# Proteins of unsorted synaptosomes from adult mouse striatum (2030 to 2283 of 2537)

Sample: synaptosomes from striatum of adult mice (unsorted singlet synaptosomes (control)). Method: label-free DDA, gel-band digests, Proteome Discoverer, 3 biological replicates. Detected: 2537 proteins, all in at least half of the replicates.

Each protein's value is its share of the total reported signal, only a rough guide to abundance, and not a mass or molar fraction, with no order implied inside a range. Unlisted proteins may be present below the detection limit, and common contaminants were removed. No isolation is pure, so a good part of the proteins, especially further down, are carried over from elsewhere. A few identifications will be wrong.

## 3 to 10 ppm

| gene | accession | protein name | annotated in |
| --- | --- | --- | --- |
| Abcb10 | Q9JI39 | ATP-binding cassette sub-family B member 10, mitochondrial | mitochondrion |
| Abhd10 | Q6PE15 | Palmitoyl-protein thioesterase ABHD10, mitochondrial | mitochondrion |
| Abl2 | Q4JIM5 | Tyrosine-protein kinase ABL2 | cytoplasm and cytoskeleton |
| Abraxas2 | Q3TCJ1 | BRISC complex subunit Abraxas 2 | cytoplasm and nucleus |
| Acap2 | Q6ZQK5 | Arf-GAP with coiled-coil, ANK repeat and PH domain-containing protein 2 | endosome membrane and cell membrane |
| Acox1 | Q9R0H0 | Peroxisomal acyl-coenzyme A oxidase 1 | peroxisome |
| Acsf3 | Q3URE1 | Malonate--CoA ligase ACSF3, mitochondrial | mitochondrion |
| Acvr1b | Q61271 | Activin receptor type-1B | cell membrane |
| Ado | Q6PDY2 | 2-aminoethanethiol dioxygenase |  |
| Adprs | Q8CG72 | ADP-ribosylhydrolase ARH3 | nucleus and cytoplasm |
| Akr1b7 | P21300 | Aldo-keto reductase family 1 member B7 | cytoplasm |
| Akr7a2 | Q8CG76 | Aflatoxin B1 aldehyde reductase member 2 | mitochondrion and Golgi |
| Akt3 | Q9WUA6 | RAC-gamma serine/threonine-protein kinase | nucleus and cytoplasm |
| Alb | P07724 | Albumin | secreted |
| Apool | Q78IK4 | MICOS complex subunit Mic27 | mitochondrion |
| Arhgap21 | Q6DFV3 | Rho GTPase-activating protein 21 | Golgi and cell junction |
| Arhgap23 | Q69ZH9 | Rho GTPase-activating protein 23 |  |
| Arhgap26 | Q6ZQ82 | Rho GTPase-activating protein 26 | cell junction and focal adhesion |
| Arhgef9 | Q3UTH8 | Rho guanine nucleotide exchange factor 9 | cytoplasm and postsynaptic density |
| Atg2b | Q80XK6 | Autophagy-related protein 2 homolog B | preautophagosomal structure membrane and lipid droplet |
| Babam1 | Q3UI43 | BRISC and BRCA1-A complex member 1 | cytoplasm and nucleus |
| Bcan | Q61361 | Brevican core protein | secreted and extracellular space |
| Bcap29 | Q61334 | B-cell receptor-associated protein 29 | endoplasmic reticulum |
| Bcl2l1 | Q64373 | Bcl-2-like protein 1 | mitochondrion and nucleus |
| Bltp3b | A2RSJ4 | Bridge-like lipid transfer protein family member 3B | cytoplasm and cytosol |
| Brsk1 | Q5RJI5 | Serine/threonine-protein kinase BRSK1 | cytoplasm and nucleus |
| Cad | B2RQC6 | Multifunctional protein CAD | cytoplasm and nucleus |
| Cars1 | Q9ER72 | Cysteine--tRNA ligase, cytoplasmic | cytoplasm |
| Cbr4 | Q91VT4 | 3-oxoacyl-[acyl-carrier-protein] reductase | mitochondrion |
| Ccdc6 | D3YZP9 | Coiled-coil domain-containing protein 6 | cytoplasm and cytoskeleton |
| Ccz1 | Q8C1Y8 | Vacuolar fusion protein CCZ1 homolog | lysosome |
| Cd38 | P56528 | ADP-ribosyl cyclase/cyclic ADP-ribose hydrolase 1 | membrane |
| Cdc42ep4 | Q9JM96 | Cdc42 effector protein 4 | endomembrane system and cytoplasm |
| Cdk17 | Q8K0D0 | Cyclin-dependent kinase 17 |  |
| Cep170b | Q80U49 | Centrosomal protein of 170 kDa protein B | cytoplasm and cytoskeleton |
| Chmp1a | Q921W0 | Charged multivesicular body protein 1a | cytoplasm and endosome membrane |
| Ciapin1 | Q8WTY4 | Anamorsin | cytoplasm and nucleus |
| Ckap4 | Q8BMK4 | Cytoskeleton-associated protein 4 | endoplasmic reticulum and cell membrane |
| Clcn4 | Q61418 | H(+)/Cl(-) exchange transporter 4 | early endosome membrane and late endosome membrane |
| Clic4 | Q9QYB1 | Chloride intracellular channel protein 4 | cytoplasm and cytoskeleton |
| Clint1 | Q99KN9 | Clathrin interactor 1 | cytoplasm and perinuclear region |
| Clip2 | Q9Z0H8 | CAP-Gly domain-containing linker protein 2 | cytoplasm and cytoskeleton |
| Clvs2 | Q8BG92 | Clavesin-2 | Golgi and early endosome membrane |
| Cntnap4 | Q99P47 | Contactin-associated protein-like 4 | presynaptic cell membrane |
| Copb1 | Q9JIF7 | Coatomer subunit beta | cytoplasm and Golgi |
| Coq3 | Q8BMS4 | Ubiquinone biosynthesis O-methyltransferase, mitochondrial | mitochondrion |
| Coq5 | Q9CXI0 | 2-methoxy-6-polyprenyl-1,4-benzoquinol methylase, mitochondrial | mitochondrion |
| Cplx1 | P63040 | Complexin-1 | cytoplasm and cytosol |
| Cpt1a | P97742 | Carnitine O-palmitoyltransferase 1, liver isoform | mitochondrion |
| Cpt1c | Q8BGD5 | Palmitoyl thioesterase CPT1C | synapse and cell projection |
| Crkl | P47941 | Crk-like protein |  |
| Cryl1 | Q99KP3 | Lambda-crystallin homolog | cytoplasm |
| Cryzl1 | Q921W4 | Quinone oxidoreductase-like protein 1 | early endosome |
| Csmd1 | Q923L3 | CUB and sushi domain-containing protein 1 | membrane |
| Csnk1a1 | Q8BK63 | Casein kinase I isoform alpha | cytoplasm and cytoskeleton |
| Csnk1e | Q9JMK2 | Casein kinase I isoform epsilon | cytoplasm and nucleus |
| Cyb5a | P56395 | Cytochrome b5 | endoplasmic reticulum and microsome membrane |
| Cystm1 | Q8K353 | Cysteine-rich and transmembrane domain-containing protein 1 | membrane |
| Dcaf7 | P61963 | DDB1- and CUL4-associated factor 7 | cytoplasm and nucleus |
| Ddhd2 | Q80Y98 | Triacylglycerol hydrolase DDHD2 | cytoplasm and cytosol |
| Ddi2 | A2ADY9 | Protein DDI1 homolog 2 | cytoplasm and cytosol |
| Ddx3x | Q62167 | ATP-dependent RNA helicase DDX3X | cell membrane and nucleus |
| Dgke | Q9R1C6 | Diacylglycerol kinase epsilon | membrane and cytoplasm |
| Dgkz | Q80UP3 | Diacylglycerol kinase zeta | nucleus and cytoplasm |
| Dglucy | Q8BH86 | D-glutamate cyclase, mitochondrial | mitochondrion |
| Dmwd | Q08274 | Dystrophia myotonica WD repeat-containing protein | cytoplasm and nucleus |
| Dnajb1 | Q9QYJ3 | DnaJ homolog subfamily B member 1 | cytoplasm and nucleus |
| Dnajb11 | Q99KV1 | DnaJ homolog subfamily B member 11 | endoplasmic reticulum |
| Dnajb4 | Q9D832 | DnaJ homolog subfamily B member 4 | cytoplasm and cell membrane |
| Doc2a | Q7TNF0 | Double C2-like domain-containing protein alpha | cytoplasmic vesicle and secretory vesicle |
| Dock10 | Q8BZN6 | Dedicator of cytokinesis protein 10 | nucleus and cytoplasm |
| Dock9 | Q8BIK4 | Dedicator of cytokinesis protein 9 | endomembrane system |
| Dynll1 | P63168 | Dynein light chain 1, cytoplasmic | cytoplasm and cytoskeleton |
| Dynlrb1 | P62627 | Dynein light chain roadblock-type 1 | cytoplasm and cytoskeleton |
| Eea1 | Q8BL66 | Early endosome antigen 1 | cytoplasm and early endosome membrane |
| Eif3l | Q8QZY1 | Eukaryotic translation initiation factor 3 subunit L | cytoplasm |
| Eif4a2 | P10630 | Eukaryotic initiation factor 4A-II |  |
| Emc2 | Q9CRD2 | ER membrane protein complex subunit 2 | endoplasmic reticulum |
| Enah | Q03173 | Protein enabled homolog | cytoplasm and cytoskeleton |
| Enpp6 | Q8BGN3 | Glycerophosphocholine cholinephosphodiesterase ENPP6 | cell membrane |
| Epb41 | P48193 | Protein 4.1 | nucleus and cytoplasm |
| Eprs1 | Q8CGC7 | Bifunctional glutamate/proline--tRNA ligase | cytoplasm and cytosol |
| Erp44 | Q9D1Q6 | Endoplasmic reticulum resident protein 44 | endoplasmic reticulum |
| Exoc7 | O35250 | Exocyst complex component 7 | cytoplasm and cytosol |
| F8a1 | Q00558 | 40-kDa huntingtin-associated protein | cytoplasm and nucleus |
| Faah | O08914 | Fatty-acid amide hydrolase 1 | endoplasmic reticulum and Golgi |
| Fah | P35505 | Fumarylacetoacetase |  |
| Fam136a | Q9CR98 | Protein FAM136A |  |
| Fibp | Q9JI19 | Acidic fibroblast growth factor intracellular-binding protein | nucleus and endomembrane system |
| Flrt3 | Q8BGT1 | Leucine-rich repeat transmembrane protein FLRT3 | cell membrane and presynaptic cell membrane |
| Fmnl1 | Q9JL26 | Formin-like protein 1 | cytoplasm and cell membrane |
| Fry | E9Q8I9 | Protein furry homolog | cytoplasm and cytoskeleton |
| Fsd1l | Q8BYN5 | FSD1-like protein |  |
| Gaa | P70699 | Lysosomal alpha-glucosidase | lysosome |
| Gabrd | P22933 | Gamma-aminobutyric acid receptor subunit delta | cell membrane |
| Gba1 | P17439 | Lysosomal acid glucosylceramidase | lysosome |
| Ggct | Q9D7X8 | Gamma-glutamylcyclotransferase |  |
| Gldc | Q91W43 | Glycine dehydrogenase (decarboxylating), mitochondrial | mitochondrion |
| Gmppa | Q922H4 | Mannose-1-phosphate guanylyltransferase regulatory subunit alpha | cytoplasm |
| Gmppb | Q8BTZ7 | Mannose-1-phosphate guanylyltransferase catalytic subunit beta | cytoplasm |
| Gnb4 | P29387 | Guanine nucleotide-binding protein subunit beta-4 |  |
| Gprc5b | Q923Z0 | G-protein coupled receptor family C group 5 member B | cell membrane and cytoplasmic vesicle membrane |
| Grik3 | B1AS29 | Glutamate receptor ionotropic, kainate 3 | cell membrane and postsynaptic cell membrane |
| Grk2 | Q99MK8 | Beta-adrenergic receptor kinase 1 | cytoplasm and cell membrane |
| Gsg1l | D3Z7H4 | Germ cell-specific gene 1-like protein | cell membrane and synapse |
| Gstk1 | Q9DCM2 | Glutathione S-transferase kappa 1 | mitochondrion |
| Gucy1a1 | Q9ERL9 | Guanylate cyclase soluble subunit alpha-1 | cytoplasm |
| Hars2 | Q99KK9 | Histidine--tRNA ligase, mitochondrial | mitochondrion |
| Hcn1 | O88704 | Potassium/sodium hyperpolarization-activated cyclic nucleotide-gated channel 1 | cell membrane |
| Htra2 | Q9JIY5 | Serine protease HTRA2, mitochondrial | mitochondrion |
| Il1rapl1 | P59823 | Interleukin-1 receptor accessory protein-like 1 | cell membrane and cytoplasm |
| Iqsec3 | Q3TES0 | IQ motif and SEC7 domain-containing protein 3 | cytoplasm and postsynaptic density |
| Irgq | Q8VIM9 | Immunity-related GTPase family Q protein | lysosome and cytoplasmic vesicle |
| Isoc1 | Q91V64 | Isochorismatase domain-containing protein 1 |  |
| Itgb1 | P09055 | Integrin beta-1 | cell membrane and cell projection |
| Itgb2 | P11835 | Integrin beta-2 | cell membrane and membrane raft |
| Itgb8 | Q0VBD0 | Integrin beta-8 | cell membrane |
| Kcna6 | Q61923 | Potassium voltage-gated channel subfamily A member 6 | cell membrane |
| Kcnj10 | Q9JM63 | ATP-sensitive inward rectifier potassium channel 10 | membrane and basolateral cell membrane |
| Kirrel3 | Q8BR86 | Kin of IRRE-like protein 3 | cell membrane and cell projection |
| Kras | P32883 | GTPase KRas | cell membrane and endomembrane system |
| Lgals3 | P16110 | Galectin-3 | cytoplasm and nucleus |
| Lmtk2 | Q3TYD6 | Serine/threonine-protein kinase LMTK2 | membrane |
| Lpgat1 | Q91YX5 | Acyl-CoA:lysophosphatidylglycerol acyltransferase 1 | endoplasmic reticulum |
| Lrrc8b | Q5DU41 | Volume-regulated anion channel subunit LRRC8B | cell membrane and endoplasmic reticulum |
| Lrrtm2 | Q8BGA3 | Leucine-rich repeat transmembrane neuronal protein 2 | cell membrane and postsynaptic cell membrane |
| Lzts3 | A2AHG0 | Leucine zipper putative tumor suppressor 3 | synapse and postsynaptic density |
| Mlst8 | Q9DCJ1 | Target of rapamycin complex subunit LST8 | lysosome and cytoplasm |
| Mpi | Q924M7 | Mannose-6-phosphate isomerase | cytoplasm |
| Mri1 | Q9CQT1 | Methylthioribose-1-phosphate isomerase | cytoplasm and nucleus |
| Mrpl12 | Q9DB15 | Large ribosomal subunit protein bL12m | mitochondrion |
| Mrps31 | Q61733 | Small ribosomal subunit protein mS31 | mitochondrion |
| Mrs2 | Q5NCE8 | Magnesium transporter MRS2 homolog, mitochondrial | mitochondrion |
| Mydgf | Q9CPT4 | Myeloid-derived growth factor | secreted and endoplasmic reticulum |
| Nampt | Q99KQ4 | Nicotinamide phosphoribosyltransferase | nucleus and cytoplasm |
| Nans | Q99J77 | N-acetylneuraminate-9-phosphate synthase | cytoplasm |
| Necab1 | Q8BG18 | N-terminal EF-hand calcium-binding protein 1 | cytoplasm |
| Nedd4 | P46935 | E3 ubiquitin-protein ligase NEDD4 | cytoplasm and nucleus |
| Neo1 | P97798 | Neogenin | cell membrane |
| Nipa1 | Q8BHK1 | Magnesium transporter NIPA1 | cell membrane and early endosome |
| Nme3 | Q9WV85 | Nucleoside diphosphate kinase 3 | mitochondrion and cytoplasm |
| Nt5c | Q9JM14 | 5'(3')-deoxyribonucleotidase, cytosolic type | cytoplasm |
| Nt5c3a | Q9D020 | Cytosolic 5'-nucleotidase 3A | cytoplasm |
| Ntng2 | Q8R4F1 | Netrin-G2 | cell membrane |
| Numb | Q9QZS3 | Protein numb homolog | cell membrane and endosome membrane |
| Olfm3 | P63056 | Noelin-3 | secreted and synapse |
| Osbpl10 | S4R1M9 | Oxysterol-binding protein-related protein 10 | cytoplasm and cytoskeleton |
| Pag1 | Q3U1F9 | Phosphoprotein associated with glycosphingolipid-enriched microdomains 1 | cell membrane |
| Pank4 | Q80YV4 | 4'-phosphopantetheine phosphatase | cytoplasm |
| Pcsk2 | P21661 | Neuroendocrine convertase 2 | cytoplasmic vesicle and secretory vesicle |
| Pdyn | O35417 | Proenkephalin-B | secreted |
| Pef1 | Q8BFY6 | Peflin | cytoplasm and endoplasmic reticulum |
| Pi4k2a | Q2TBE6 | Phosphatidylinositol 4-kinase type 2-alpha | Golgi and membrane raft |
| Pigs | Q6PD26 | GPI-anchor transamidase component PIGS | endoplasmic reticulum |
| Pip4p2 | Q9CZX7 | Type 2 phosphatidylinositol 4,5-bisphosphate 4-phosphatase | late endosome membrane and lysosome |
| Pitpnb | P53811 | Phosphatidylinositol transfer protein beta isoform | Golgi and endoplasmic reticulum |
| Pitpnc1 | Q8K4R4 | Cytoplasmic phosphatidylinositol transfer protein 1 | cytoplasm and nucleus |
| Plcl2 | Q8K394 | Inactive phospholipase C-like protein 2 | cytoplasm |
| Plcxd3 | Q8BLJ3 | PI-PLC X domain-containing protein 3 | cytoplasm |
| Plxnc1 | Q9QZC2 | Plexin-C1 | membrane |
| Plxnd1 | Q3UH93 | Plexin-D1 | cell membrane and cell projection |
| Pnp | P23492 | Purine nucleoside phosphorylase | cytoplasm |
| Ppm1b | P36993 | Protein phosphatase 1B | cytoplasm and cytosol |
| Ppp2r5c | Q60996 | Serine/threonine-protein phosphatase 2A 56 kDa regulatory subunit gamma isoform | nucleus and chromosome |
| Ppp6r2 | Q8R3Q2 | Serine/threonine-protein phosphatase 6 regulatory subunit 2 | cytoplasm |
| Psmd4 | O35226 | 26S proteasome non-ATPase regulatory subunit 4 |  |
| Psmd7 | P26516 | 26S proteasome non-ATPase regulatory subunit 7 |  |
| Ptcd3 | Q14C51 | Small ribosomal subunit protein mS39 | mitochondrion |
| Ptges2 | Q8BWM0 | Prostaglandin E synthase 2 | Golgi and nucleus |
| Ptgr3 | Q8BGC4 | Prostaglandin reductase-3 | peroxisome |
| Ptp4a2 | O70274 | Protein tyrosine phosphatase type IVA 2 | cell membrane and early endosome |
| Ptprr | Q62132 | Receptor-type tyrosine-protein phosphatase R | cell membrane and cytoplasm |
| Rabgap1 | A2AWA9 | Rab GTPase-activating protein 1 | cytoplasm and cytosol |
| Rabgef1 | Q9JM13 | Rab5 GDP/GTP exchange factor | cytoplasm and early endosome |
| Ranbp9 | P69566 | Ran-binding protein 9 | cytoplasm and cell membrane |
| Rap1a | P62835 | Ras-related protein Rap-1A | cell membrane and cell junction |
| Rars2 | Q3U186 | Probable arginine--tRNA ligase, mitochondrial | mitochondrion |
| Ret | P35546 | Proto-oncogene tyrosine-protein kinase receptor Ret | cell membrane and endosome membrane |
| Retreg2 | Q6NS82 | Reticulophagy regulator 2 | endoplasmic reticulum |
| Rimoc1 | Q8BR90 | RAB7A-interacting MON1-CCZ1 complex subunit 1 | cytoplasm and cytosol |
| Rin1 | Q921Q7 | Ras and Rab interactor 1 | cytoplasm and membrane |
| Rnf14 | Q9JI90 | E3 ubiquitin-protein ligase RNF14 | cytoplasm and nucleus |
| Rptor | Q8K4Q0 | Regulatory-associated protein of mTOR | cytoplasm and lysosome |
| Rundc3a | O08576 | RUN domain-containing protein 3A |  |
| Ryr3 | A2AGL3 | Ryanodine receptor 3 | sarcoplasmic reticulum membrane |
| Sarm1 | Q6PDS3 | NAD(+) hydrolase SARM1 | cytoplasm and cell projection |
| Sars2 | Q9JJL8 | Serine--tRNA ligase, mitochondrial | mitochondrion |
| Sema7a | Q9QUR8 | Semaphorin-7A | cell membrane |
| Serpinb5 | P70124 | Serpin B5 | secreted and extracellular space |
| Sfn | O70456 | 14-3-3 protein sigma | cytoplasm and nucleus |
| Sh2d5 | Q8JZW5 | SH2 domain-containing protein 5 | postsynaptic density |
| Sirt5 | Q8K2C6 | NAD-dependent protein deacylase sirtuin-5, mitochondrial | mitochondrion and cytoplasm |
| Slc25a13 | Q9QXX4 | Electrogenic aspartate/glutamate antiporter SLC25A13, mitochondrial | mitochondrion |
| Slc25a14 | Q9Z2B2 | Brain mitochondrial carrier protein 1 | mitochondrion |
| Slc25a18 | Q9DB41 | Mitochondrial glutamate carrier 2 | mitochondrion |
| Slc25a24 | Q8BMD8 | Mitochondrial adenyl nucleotide antiporter SLC25A24 | mitochondrion |
| Slc30a9 | Q5IRJ6 | Proton-coupled zinc antiporter SLC30A9, mitochondrial | mitochondrion and nucleus |
| Slc38a1 | Q8K2P7 | Sodium-coupled neutral amino acid symporter 1 | cell membrane |
| Slc7a10 | P63115 | Asc-type amino acid transporter 1 | cell membrane |
| Slc7a2 | P18581 | Cationic amino acid transporter 2 | cell membrane |
| Slc9a7 | Q8BLV3 | Sodium/hydrogen exchanger 7 | Golgi and recycling endosome membrane |
| Smcr8 | Q3UMB5 | Guanine nucleotide exchange protein SMCR8 | cytoplasm and nucleus |
| Snx16 | Q8C080 | Sorting nexin-16 | early endosome membrane and late endosome membrane |
| Sort1 | Q6PHU5 | Sortilin | Golgi and endosome membrane |
| Sparcl1 | P70663 | SPARC-like protein 1 | secreted and extracellular space |
| Spcs2 | Q9CYN2 | Signal peptidase complex subunit 2 | endoplasmic reticulum |
| Spg7 | Q3ULF4 | Mitochondrial inner membrane m-AAA protease component paraplegin | mitochondrion |
| Spryd7 | Q3TFQ1 | SPRY domain-containing protein 7 |  |
| Srpk2 | O54781 | SRSF protein kinase 2 | cytoplasm and nucleus |
| Ssr4 | Q62186 | Translocon-associated protein subunit delta | endoplasmic reticulum |
| Stk11 | Q9WTK7 | Serine/threonine-protein kinase STK11 | nucleus and cytoplasm |
| Stmn2 | P55821 | Stathmin-2 | cytoplasm and perinuclear region |
| Stx16 | Q8BVI5 | Syntaxin-16 | Golgi |
| Surf1 | P09925 | Surfeit locus protein 1 | mitochondrion |
| Synrg | Q5SV85 | Synergin gamma | cytoplasm and cytosol |
| Tars2 | Q3UQ84 | Threonine--tRNA ligase, mitochondrial | mitochondrion |
| Tbc1d17 | Q8BYH7 | TBC1 domain family member 17 | cytoplasmic vesicle and autophagosome |
| Tenm3 | Q9WTS6 | Teneurin-3 | cell membrane and cell projection |
| Tfam | P40630 | Transcription factor A, mitochondrial | mitochondrion and nucleus |
| Them4 | Q3UUI3 | Acyl-coenzyme A thioesterase THEM4 | cell membrane and cell projection |
| Them6 | Q80ZW2 | Protein THEM6 | secreted |
| Tigar | Q8BZA9 | Fructose-2,6-bisphosphatase TIGAR | cytoplasm and nucleus |
| Tm9sf2 | P58021 | Transmembrane 9 superfamily member 2 | endosome membrane and Golgi |
| Tmed10 | Q9D1D4 | Transmembrane emp24 domain-containing protein 10 | endoplasmic reticulum and Golgi |
| Tmem132a | Q922P8 | Transmembrane protein 132A | Golgi and endoplasmic reticulum |
| Tmem143 | Q8VD26 | Transmembrane protein 143 | membrane |
| Tmem256 | Q5F285 | Transmembrane protein 256 | membrane |
| Tmem63b | Q3TWI9 | Mechanosensitive cation channel TMEM63B | cell membrane and endoplasmic reticulum |
| Tmem9b | Q9JJR8 | Transmembrane protein 9B | lysosome and early endosome membrane |
| Tmod1 | P49813 | Tropomodulin-1 | cytoplasm and cytoskeleton |
| Tmx1 | Q8VBT0 | Thioredoxin-related transmembrane protein 1 | endoplasmic reticulum and mitochondrion |
| Tnpo2 | Q99LG2 | Transportin-2 | cytoplasm and nucleus |
| Tpbg | Q9Z0L0 | Trophoblast glycoprotein | cell membrane |
| Tsfm | Q9CZR8 | Elongation factor Ts, mitochondrial | mitochondrion |
| Tsr2 | Q8C8T8 | Pre-rRNA-processing protein TSR2 homolog |  |
| Ttpal | Q9D3D0 | Alpha-tocopherol transfer protein-like |  |
| Tubg1 | P83887 | Tubulin gamma-1 chain | cytoplasm and cytoskeleton |
| Txndc5 | Q91W90 | Thioredoxin domain-containing protein 5 | endoplasmic reticulum |
| Ube2d3 | P61079 | Ubiquitin-conjugating enzyme E2 D3 | cell membrane and endosome membrane |
| Ubfd1 | Q78JW9 | Ubiquitin domain-containing protein UBFD1 |  |
| Ubqln1 | Q8R317 | Ubiquilin-1 | nucleus and cytoplasm |
| Ufc1 | Q9CR09 | Ubiquitin-fold modifier-conjugating enzyme 1 |  |
| Upf1 | Q9EPU0 | Regulator of nonsense transcripts 1 | cytoplasm and p-body |
| Uqcc1 | Q9CWU6 | Ubiquinol-cytochrome c reductase complex assembly factor 1 | mitochondrion and cytoplasmic vesicle |
| Usp24 | B1AY13 | Ubiquitin carboxyl-terminal hydrolase 24 |  |
| Vcan | Q62059 | Versican core protein | secreted and extracellular space |
| Vgf | Q0VGU4 | Neurosecretory protein VGF | secreted and cytoplasmic vesicle |
| Vim | P20152 | Vimentin | cytoplasm and cytoskeleton |
| Vps18 | Q8R307 | Vacuolar protein sorting-associated protein 18 homolog | late endosome membrane and lysosome |
| Vti1a | O89116 | Vesicle transport through interaction with t-SNAREs homolog 1A | Golgi |
| Wdr45 | Q91VM3 | WD repeat domain phosphoinositide-interacting protein 4 | preautophagosomal structure and cytoplasm |
| Wdr54 | Q9R0D8 | WD repeat-containing protein 54 | vesicle and cytoplasm |
| Zmpste24 | Q80W54 | CAAX prenyl protease 1 homolog | endoplasmic reticulum and nucleus |
| Zzef1 | Q5SSH7 | Zinc finger ZZ-type and EF-hand domain-containing protein 1 |  |